Equus caballus ALDOA (Fructose-bisphosphate aldolase)

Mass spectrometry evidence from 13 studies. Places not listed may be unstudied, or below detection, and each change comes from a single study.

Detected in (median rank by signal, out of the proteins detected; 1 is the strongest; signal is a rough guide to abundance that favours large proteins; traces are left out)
* right ventricle	rank 17 of 4600 (1 study)
* left ventricle	rank 20 of 3600 (2 studies)
* right atrium	rank 22 of 3900 (2 studies, 19 to 24)
* left atrium	rank 25 of 3100 (3 studies, 18 to 28)
* myofibroblasts	rank 42 of 3200 (1 study)
* yolk sac fluid	rank 33 of 660 (1 study)
* superficial digital flexor tendon	rank 150 of 4600 (1 study)
* articular cartilage	rank 120 of 3000 (1 study)
* common digital extensor tendon	rank 150 of 3800 (1 study)
* deep digital flexor tendon	rank 170 of 3900 (1 study)
* seminal plasma	rank 90 of 550 (1 study)
* dental pulp	rank 130 of 880 (1 study)
* uterine fluid	rank 90 of 360 (1 study)
* endometrium	rank 230 of 2000 (1 study)
* sperm	rank 130 of 200 (1 study)

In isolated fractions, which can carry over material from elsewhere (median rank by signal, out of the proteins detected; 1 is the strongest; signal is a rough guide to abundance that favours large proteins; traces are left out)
* endometrial mesenchymal stem cells, culture medium	rank 19 of 230 (1 study)
* myofibroblasts, culture medium	rank 47 of 610 (1 study)
* co-culture, culture medium	rank 47 of 600 (1 study)
* blood plasma, depleted of abundant proteins	rank 130 of 930 (1 study)
* superficial digital flexor tendon, interfascicular matrix	rank 100 of 370 (1 study)